Mitochondrial adenyl nucleotide antiporter SLC25A23 (Slc25a23), Rattus norvegicus

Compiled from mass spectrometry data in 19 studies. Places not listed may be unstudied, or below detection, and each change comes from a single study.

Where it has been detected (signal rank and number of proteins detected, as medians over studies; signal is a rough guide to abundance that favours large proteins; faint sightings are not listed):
• glomerulus  rank 1300 of 6200 (1 study)
• R28 cells  rank 1100 of 4200 (1 study)
• hippocampus  rank 2000 of 6800 (4 studies, 1200 to 2700)
• frontal cortex  rank 2000 of 5800 (2 studies, 1800 to 2100)
• medial amygdala  rank 2000 of 4500 (1 study)
• cerebellum molecular layer  rank 2200 of 5100 (1 study)
• kidney tubules  rank 2600 of 5900 (1 study)
• nucleus accumbens  rank 2600 of 5900 (2 studies, 2000 to 3300)
• brain  rank 2600 of 3900 (3 studies, 2200 to 3200)
• kidney  rank 3800 of 7600 (2 studies, 3500 to 4000)
• cerebellar white matter  rank 3100 of 4900 (1 study)
• neurointermediate lobe of pituitary  rank 4400 of 7800 (1 study)
• INS-1E cells  rank 5500 of 10000 (1 study)

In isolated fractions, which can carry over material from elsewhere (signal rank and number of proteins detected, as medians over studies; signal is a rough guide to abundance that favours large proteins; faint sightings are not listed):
• frontal cortex, synaptosomes  rank 1100 of 6700 (1 study)

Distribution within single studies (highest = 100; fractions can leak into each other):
• fractions of INS-1E cells: membranes 100, whole 40, nucleus 40

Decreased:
• neonatal rat ventricular myocytes in culture; Tbx18 transduction vs GFP transduction: 1.6-fold (n=5)

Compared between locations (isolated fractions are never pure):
• Rattus norvegicus INS-1E cells; membrane fraction vs total lysate: 2-fold higher (n=3)
• Rattus norvegicus; tubules vs glomeruli, after ex vivo perifusion: 3.7-fold lower (n=3)